## Effect of a TGF-beta1 pulse on the secretome of SETDB1-knockdown human Duchenne muscular dystrophy myotubes

Immortalized myotubes from a Duchenne muscular dystrophy patient were depleted of SETDB1, an H3K9 methyltransferase, by siRNA. They were then given a 5-hour pulse of TGF-beta1 (20 ng/ml) or left untreated. After washing, the proteins released into fresh serum-free medium over 72 hours were compared. This shows how much of the fibrotic TGF-beta secretory response persists when SETDB1 is reduced.

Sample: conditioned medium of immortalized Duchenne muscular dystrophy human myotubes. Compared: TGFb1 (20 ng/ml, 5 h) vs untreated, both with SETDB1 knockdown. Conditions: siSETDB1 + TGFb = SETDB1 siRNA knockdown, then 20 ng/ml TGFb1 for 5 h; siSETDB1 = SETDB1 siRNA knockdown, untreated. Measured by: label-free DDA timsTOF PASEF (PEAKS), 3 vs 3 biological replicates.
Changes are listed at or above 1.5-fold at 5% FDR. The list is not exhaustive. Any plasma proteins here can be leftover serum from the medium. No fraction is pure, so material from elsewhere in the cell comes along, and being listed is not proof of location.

Of 2456 proteins compared, 126 were higher and 20 lower in “siSETDB1 + TGFb” than in “siSETDB1”.

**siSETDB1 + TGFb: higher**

| Symbol | Fold | Consistent replicates |
| --- | --- | --- |
| LIF | 17x | 3/3 |
| CLU | 16x | 3/3 |
| SERPINE1 | 15x | 3/3 |
| CPA4 | 14x | 3/3 |
| SERPINE2 | 13x | 3/3 |
| CARNS1 | 13x | 3/3 |
| BGN | 13x | 3/3 |
| LTBP1 | 12x | 3/3 |
| CCN2 | 11x | 3/3 |
| LOX | 9.7x | 3/3 |
| COL4A2 | 9.1x | 3/3 |
| FLOT1 | 8.7x | 3/3 |
| TGFBI | 8.1x | 3/3 |
| VEGFC | 7.8x | 3/3 |
| LFNG | 7.8x | 3/3 |
| TNFAIP6 | 7.6x | 3/3 |
| PLXDC2 | 7.4x | 3/3 |
| COL4A5 | 7.2x | 3/3 |
| TIMP3 | 7x | 3/3 |
| MXRA5 | 6.7x | 3/3 |
| RNASE4 | 6.5x | 3/3 |
| INHBA | 6.5x | 3/3 |
| BCAS1 | 6.1x | 3/3 |
| COL12A1 | 5.9x | 3/3 |
| VEGFA | 5.8x | 3/3 |
| IGFBP3 | 5.7x | 3/3 |
| LTBP2 | 5.6x | 3/3 |
| RBP1 | 5.5x | 3/3 |
| IGFBP7 | 5.5x | 3/3 |
| FBN2 | 5.4x | 3/3 |
| AMIGO2 | 5.3x | 3/3 |
| GREM1 | 4.9x | 3/3 |
| POSTN | 4.8x | 3/3 |
| SEMA7A | 4.7x | 3/3 |
| CXCL12 | 4.7x | 3/3 |
| COL5A1 | 4.6x | 3/3 |
| GALNT16 | 4.6x | 3/3 |
| PRSS23 | 4.4x | 3/3 |
| CHST11 | 4.2x | 3/3 |
| CST6 | 4.2x | 3/3 |
| NRG1 | 4.2x | 3/3 |
| CLIC6 | 4.2x | 3/3 |
| ANGPTL7 | 4.2x | 3/3 |
| PLAU | 4.1x | 3/3 |
| CRELD2 | 4.1x | 3/3 |
| STX4 | 4x | 3/3 |
| FSTL3 | 3.9x | 3/3 |
| EXT1 | 3.8x | 3/3 |
| ADAM12 | 3.7x | 3/3 |
| LMCD1 | 3.7x | 3/3 |
| SRGN | 3.7x | 3/3 |
| TXNDC15 | 3.5x | 3/3 |
| IGFBP5 | 3.5x | 3/3 |
| ANTXR1 | 3.5x | 3/3 |
| LAMB2 | 3.5x | 3/3 |
| CTHRC1 | 3.4x | 3/3 |
| ELN | 3.4x | 3/3 |
| DCBLD1 | 3.4x | 3/3 |
| FBN1 | 3.2x | 3/3 |
| ERAP2 | 3.2x | 3/3 |
| ADAMTS7 | 3.2x | 3/3 |
| DNAJB9 | 3.1x | 3/3 |
| MMP2 | 3.1x | 3/3 |
| SHISA2 | 3.1x | 3/3 |
| B4GALT1 | 3.1x | 3/3 |
| RPL23A | 3x | 3/3 |
| ISLR | 3x | 3/3 |
| C1QTNF5 | 2.8x | 3/3 |
| PXDN | 2.8x | 3/3 |
| GNPTG | 2.8x | 3/3 |
| PDGFRB | 2.8x | 3/3 |
| VASN | 2.7x | 3/3 |
| GALNT10 | 2.7x | 3/3 |
| STAU1 | 2.7x | 3/3 |
| IL1RAP | 2.7x | 3/3 |
| COL15A1 | 2.6x | 3/3 |
| GFRA1 | 2.6x | 3/3 |
| CEMIP | 2.6x | 3/3 |
| CCN1 | 2.5x | 3/3 |
| GART | 2.5x | 3/3 |
| PDGFB | 2.5x | 3/3 |
| SEMA3C | 2.5x | 3/3 |
| FKBP14 | 2.5x | 3/3 |
| VCAN | 2.4x | 3/3 |
| TIMP1 | 2.4x | 3/3 |
| ITGBL1 | 2.4x | 3/3 |
| CHI3L1 | 2.4x | 3/3 |
| TNFRSF12A | 2.4x | 3/3 |
| TMOD3 | 2.4x | 3/3 |
| DNAJB3 | 2.3x | 3/3 |
| GASK1B | 2.2x | 3/3 |
| GAS6 | 2.2x | 3/3 |
| BMP1 | 2.2x | 3/3 |
| SSC5D | 2.2x | 3/3 |
| COL14A1 | 2.1x | 3/3 |
| COL5A2 | 2.1x | 3/3 |
| FN1 | 2.1x | 3/3 |
| PFAS | 2.1x | 3/3 |
| LUM | 2.1x | 3/3 |
| QSOX1 | 2.1x | 3/3 |
| CLSTN1 | 2.1x | 3/3 |
| SDF4 | 2x | 3/3 |
| ERAP1 | 2x | 3/3 |
| BCLAF1 | 2x | 3/3 |
| CAB39 | 2x | 3/3 |
| HSPA13 | 1.9x | 3/3 |
| BASP1 | 1.9x | 3/3 |
| ACBD3 | 1.8x | 3/3 |
| COL1A1 | 1.8x | 3/3 |
| DYNC1I2 | 1.8x | 3/3 |
| COL1A2 | 1.8x | 3/3 |
| LAMP2 | 1.8x | 3/3 |
| FSTL1 | 1.7x | 3/3 |
| COL6A2 | 1.7x | 3/3 |
| DDAH1 | 1.7x | 3/3 |
| PSMC3 | 1.7x | 3/3 |
| THBS2 | 1.7x | 3/3 |
| IGFBP4 | 1.7x | 3/3 |
| SPARC | 1.6x | 3/3 |
| AXL | 1.6x | 3/3 |
| COL2A1 | 1.6x | 3/3 |
| NUCB1 | 1.5x | 3/3 |

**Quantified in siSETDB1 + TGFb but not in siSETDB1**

| Gene | Replicates detected |
| --- | --- |
| IL6 | 3/3 |
| KAZALD1 | 3/3 |
| CDH2 | 3/3 |
| EDN1 | 3/3 |

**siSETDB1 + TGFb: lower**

| Symbol | Fold | Consistent replicates |
| --- | --- | --- |
| DLL1 | 12x | 3/3 |
| H1-2 | 6.7x | 3/3 |
| SECTM1 | 5.6x | 3/3 |
| EFNA5 | 4.6x | 3/3 |
| TSPAN9 | 3.7x | 3/3 |
| RPL27A | 3.3x | 3/3 |
| SDC4 | 3.1x | 3/3 |
| GBP2 | 3.1x | 3/3 |
| LYPLA1 | 3x | 3/3 |
| ST8SIA2 | 2.9x | 3/3 |
| MEGF10 | 2.7x | 3/3 |
| MUSK | 2.7x | 3/3 |
| PTPRS | 2.6x | 3/3 |
| CTSC | 2.2x | 3/3 |
| OLFML2A | 2.2x | 3/3 |
| GPC1 | 2.1x | 3/3 |
| PTPRG | 1.9x | 3/3 |
| OLFML2B | 1.8x | 3/3 |
| IGFBPL1 | 1.8x | 3/3 |
| VCP | 1.6x | 3/3 |

Classic TGF-beta targets still rise strongly, including PAI-1 (SERPINE1), CCN2, LTBP1, lysyl oxidase, biglycan, TGFBI and type IV collagens. They are joined by inflammatory and angiogenic factors: IL6 and endothelin-1, which were not detected without TGF-beta, as well as VEGFA and VEGFC. Falling proteins include DLL1, MUSK, MEGF10 and syndecan-4, which are associated with myogenic and satellite-cell signalling. The three replicates per condition are repeat cultures of one patient's immortalized cell line, not separate individuals.